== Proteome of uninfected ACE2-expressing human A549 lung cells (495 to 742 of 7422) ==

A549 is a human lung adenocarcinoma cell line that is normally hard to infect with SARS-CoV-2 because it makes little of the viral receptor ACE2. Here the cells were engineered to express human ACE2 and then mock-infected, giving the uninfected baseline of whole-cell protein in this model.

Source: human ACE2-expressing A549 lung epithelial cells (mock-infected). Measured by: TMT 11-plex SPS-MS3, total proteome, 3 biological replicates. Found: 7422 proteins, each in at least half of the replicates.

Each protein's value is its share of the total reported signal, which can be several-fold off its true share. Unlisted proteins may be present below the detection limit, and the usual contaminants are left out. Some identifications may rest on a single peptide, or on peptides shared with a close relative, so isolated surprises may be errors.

495. SLC27A2 [O14975]  420 ppm
496. RPL8 [P62917]  420 ppm
497. PSMC5 [P62195]  420 ppm
498. NACA [E9PAV3]  420 ppm
499. TBCA [O75347]  410 ppm
500. MACF1 [Q9UPN3]  410 ppm
501. G3BP1 [Q13283]  410 ppm
502. PLIN3 [O60664]  410 ppm
503. EIF5A [P63241]  410 ppm
504. EPB41L2 [O43491]  410 ppm
505. GTPBP4 [Q9BZE4]  410 ppm
506. SAE1 [Q9UBE0]  410 ppm
507. PSIP1 [O75475]  410 ppm
508. VPS35 [Q96QK1]  410 ppm
509. HMGB3 [O15347]  410 ppm
510. ALDH7A1 [P49419]  410 ppm
511. RAI14 [Q9P0K7]  410 ppm
512. ANP32A [P39687]  410 ppm
513. SCP2 [P22307]  410 ppm
514. TNKS1BP1 [Q9C0C2]  410 ppm
515. SLC12A2 [P55011]  410 ppm
516. ACIN1 [Q9UKV3]  410 ppm
517. SAFB [Q15424]  410 ppm
518. ARL3 [P36405]  410 ppm
519. CDC42BPB [Q9Y5S2]  410 ppm
520. H2AX [P16104]  410 ppm
521. ALDH1A2 [O94788]  410 ppm
522. RPS16 [P62249]  410 ppm
523. RCN1 [Q15293]  400 ppm
524. FAM120A [Q9NZB2]  400 ppm
525. PEPD [P12955]  400 ppm
526. VPS29 [Q9UBQ0]  400 ppm
527. RAB1A [P62820]  400 ppm
528. RPS25 [P62851]  400 ppm
529. YWHAZ [P63104]  400 ppm
530. FMC1 [Q96HJ9]  400 ppm
531. BZW1 [Q7L1Q6]  400 ppm
532. PDIA6 [Q15084]  400 ppm
533. CDC37 [Q16543]  400 ppm
534. MCM2 [P49736]  400 ppm
535. LAMB1 [P07942]  400 ppm
536. PTPN11 [Q06124]  400 ppm
537. IMPDH2 [P12268]  400 ppm
538. PFAS [O15067]  400 ppm
539. CHMP4B [Q9H444]  400 ppm
540. RBM28 [Q9NW13]  400 ppm
541. NPLOC4 [Q8TAT6]  400 ppm
542. GCLC [P48506]  400 ppm
543. RPL24 [P83731]  400 ppm
544. IKBIP [Q70UQ0]  400 ppm
545. HKDC1 [Q2TB90]  400 ppm
546. CALD1 [Q05682]  400 ppm
547. USP5 [P45974]  400 ppm
548. PDCD11 [Q14690]  390 ppm
549. VAPA [Q9P0L0]  390 ppm
550. SRSF1 [Q07955]  390 ppm
551. TMPO [P42166]  390 ppm
552. USP9X [Q93008]  390 ppm
553. ACO1 [P21399]  390 ppm
554. SRP68 [Q9UHB9]  390 ppm
555. RPS17 [P08708]  390 ppm
556. HADHB [P55084]  390 ppm
557. TMOD3 [Q9NYL9]  390 ppm
558. PRDX4 [Q13162]  390 ppm
559. CLINT1 [Q14677]  390 ppm
560. DDX42 [Q86XP3]  390 ppm
561. BCLAF1 [Q9NYF8]  390 ppm
562. PAPSS2 [O95340]  390 ppm
563. TBCB [Q99426]  390 ppm
564. TUBA4A [P68366]  390 ppm
565. CAPN1 [P07384]  390 ppm
566. CS [O75390]  390 ppm
567. SBDS [Q9Y3A5]  380 ppm
568. SNRNP70 [P08621]  380 ppm
569. PGM1 [P36871]  380 ppm
570. CAV1 [Q03135]  380 ppm
571. ITGA3 [P26006]  380 ppm
572. PEBP1 [P30086]  380 ppm
573. UQCRC1 [P31930]  380 ppm
574. EPS8L2 [Q9H6S3]  380 ppm
575. SDF4 [Q9BRK5]  380 ppm
576. TLN2 [Q9Y4G6]  380 ppm
577. NRCAM [Q92823]  380 ppm
578. SPAG9 [O60271]  380 ppm
579. SMARCC2 [Q8TAQ2]  380 ppm
580. EIF1AX [P47813]  380 ppm
581. CUL1 [Q13616]  380 ppm
582. CAP2 [P40123]  380 ppm
583. EIF4A3 [P38919]  380 ppm
584. CHD4 [Q14839]  380 ppm
585. RPLP2 [P05387]  380 ppm
586. INA [Q16352]  380 ppm
587. PTPA [Q15257]  380 ppm
588. SEPTIN8 [Q92599]  380 ppm
589. ACE2 [Q9BYF1]  380 ppm
590. VPS13C [Q709C8]  380 ppm
591. RUVBL2 [Q9Y230]  370 ppm
592. RBBP7 [Q16576]  370 ppm
593. HNRNPDL [O14979]  370 ppm
594. NAMPT [P43490]  370 ppm
595. DDX23 [Q9BUQ8]  370 ppm
596. SNRPB [P14678]  370 ppm
597. PRKCSH [P14314]  370 ppm
598. CD151 [P48509]  370 ppm
599. PLAA [Q9Y263]  370 ppm
600. SYNCRIP [O60506]  370 ppm
601. KLC1 [Q07866]  370 ppm
602. USP7 [Q93009]  370 ppm
603. ARPC2 [O15144]  370 ppm
604. LGALS3 [P17931]  370 ppm
605. ABCC1 [P33527]  370 ppm
606. CARS1 [P49589]  370 ppm
607. EML4 [Q9HC35]  370 ppm
608. ZC3HAV1 [Q7Z2W4]  370 ppm
609. CBX3 [Q13185]  370 ppm
610. RPS5 [P46782]  370 ppm
611. HIP1 [O00291]  370 ppm
612. UGGT1 [Q9NYU2]  370 ppm
613. TP53I3 [Q53FA7]  370 ppm
614. TOMM70 [O94826]  370 ppm
615. PPP5C [P53041]  370 ppm
616. PSMD12 [O00232]  370 ppm
617. DBI [P07108]  370 ppm
618. TFAM [Q00059]  370 ppm
619. PHPT1 [Q9NRX4]  370 ppm
620. GRPEL1 [Q9HAV7]  370 ppm
621. UTRN [P46939]  370 ppm
622. PABPC4 [Q13310]  370 ppm
623. JUP [P14923]  370 ppm
624. ABCE1 [P61221]  370 ppm
625. CAD [P27708]  370 ppm
626. CLIC1 [O00299]  360 ppm
627. NUDT21 [O43809]  360 ppm
628. IDH2 [P48735]  360 ppm
629. HMGA1 [P17096]  360 ppm
630. PRPF40A [O75400]  360 ppm
631. PDHA1 [P08559]  360 ppm
632. SNX2 [O60749]  360 ppm
633. ANXA11 [P50995]  360 ppm
634. NSUN2 [Q08J23]  360 ppm
635. PSMD6 [Q15008]  360 ppm
636. MYO1E [Q12965]  360 ppm
637. ECPAS [Q5VYK3]  360 ppm
638. ALCAM [Q13740]  360 ppm
639. ALDH3A2 [P51648]  360 ppm
640. PLA2G4A [P47712]  360 ppm
641. CAPNS1 [P04632]  360 ppm
642. RHOC [P08134]  360 ppm
643. SKP1 [P63208]  360 ppm
644. YWHAB [P31946]  360 ppm
645. TPM2 [P07951]  360 ppm
646. GNAI2 [P04899]  360 ppm
647. SNX6 [Q9UNH7]  360 ppm
648. CORO1B [Q9BR76]  360 ppm
649. SDHA [P31040]  360 ppm
650. IGF2BP3 [O00425]  360 ppm
651. CCAR1 [Q8IX12]  360 ppm
652. ARPC5 [O15511]  360 ppm
653. MCM4 [P33991]  360 ppm
654. DNAJA2 [O60884]  360 ppm
655. ACAT1 [P24752]  360 ppm
656. DNAJC9 [Q8WXX5]  360 ppm
657. EIF4G2 [P78344]  360 ppm
658. ENAH [Q8N8S7]  360 ppm
659. LETM1 [O95202]  360 ppm
660. CNN2 [Q99439]  350 ppm
661. RPS6KA3 [P51812]  350 ppm
662. RPL19 [P84098]  350 ppm
663. LIMCH1 [Q9UPQ0]  350 ppm
664. RAD23B [P54727]  350 ppm
665. IL18 [Q14116]  350 ppm
666. SNX1 [Q13596]  350 ppm
667. PSMA3 [P25788]  350 ppm
668. ANXA6 [P08133]  350 ppm
669. AFG3L2 [Q9Y4W6]  350 ppm
670. ITGAV [P06756]  350 ppm
671. HNRNPH1 [P31943]  350 ppm
672. TP53BP1 [Q12888]  350 ppm
673. PSMA6 [P60900]  350 ppm
674. DNAJA1 [P31689]  350 ppm
675. ACSL3 [O95573]  350 ppm
676. PLS1 [Q14651]  350 ppm
677. OSBP [P22059]  350 ppm
678. RPL37A [P61513]  350 ppm
679. POLR2A [P24928]  350 ppm
680. GBE1 [Q04446]  350 ppm
681. SUPT5H [O00267]  350 ppm
682. HGS [O14964]  350 ppm
683. FADS2 [O95864]  350 ppm
684. PSMD5 [Q16401]  350 ppm
685. ESD [P10768]  340 ppm
686. EHD1 [Q9H4M9]  340 ppm
687. NCAPD2 [Q15021]  340 ppm
688. DNM1L [O00429]  340 ppm
689. NOLC1 [Q14978]  340 ppm
690. EHD2 [Q9NZN4]  340 ppm
691. SMS [P52788]  340 ppm
692. AP3B1 [O00203]  340 ppm
693. MAPRE1 [Q15691]  340 ppm
694. PITRM1 [Q5JRX3]  340 ppm
695. SH3PXD2B [A1X283]  340 ppm
696. GSTP1 [P09211]  340 ppm
697. ESYT1 [Q9BSJ8]  340 ppm
698. PDLIM1 [O00151]  340 ppm
699. ANXA7 [P20073]  340 ppm
700. DNAJB1 [P25685]  340 ppm
701. MTUS1 [Q9ULD2]  340 ppm
702. MCM7 [P33993]  340 ppm
703. GSTK1 [Q9Y2Q3]  340 ppm
704. FLOT2 [Q14254]  340 ppm
705. RPL26 [P61254]  340 ppm
706. RPL32 [P62910]  340 ppm
707. TUBB6 [Q9BUF5]  340 ppm
708. AK2 [P54819]  340 ppm
709. UFL1 [O94874]  340 ppm
710. ELAVL1 [Q15717]  340 ppm
711. ACADM [P11310]  340 ppm
712. RPA1 [P27694]  340 ppm
713. MCM5 [P33992]  340 ppm
714. UBTF [P17480]  340 ppm
715. KIFBP [Q96EK5]  340 ppm
716. NIT2 [Q9NQR4]  340 ppm
717. SHMT1 [P34896]  340 ppm
718. RPL28 [P46779]  340 ppm
719. CD109 [Q6YHK3]  340 ppm
720. GNAS [Q5JWF2]  340 ppm
721. PSMA5 [P28066]  330 ppm
722. SPTBN2 [O15020]  330 ppm
723. BAIAP2L1 [Q9UHR4]  330 ppm
724. MSH6 [P52701]  330 ppm
725. SEPTIN11 [Q9NVA2]  330 ppm
726. EIF3J [O75822]  330 ppm
727. ELOB [Q15370]  330 ppm
728. EIF2AK2 [P19525]  330 ppm
729. DHX29 [Q7Z478]  330 ppm
730. VARS1 [P26640]  330 ppm
731. TPM4 [P67936]  330 ppm
732. PSMA4 [P25789]  330 ppm
733. UMPS [P11172]  330 ppm
734. UPF1 [Q92900]  330 ppm
735. RBM14 [Q96PK6]  330 ppm
736. SLC25A5 [P05141]  330 ppm
737. HTATSF1 [O43719]  330 ppm
738. GSTO1 [P78417]  330 ppm
739. SART3 [Q15020]  330 ppm
740. SLTM [Q9NWH9]  330 ppm
741. ALDH1B1 [P30837]  330 ppm
742. GMPS [P49915]  330 ppm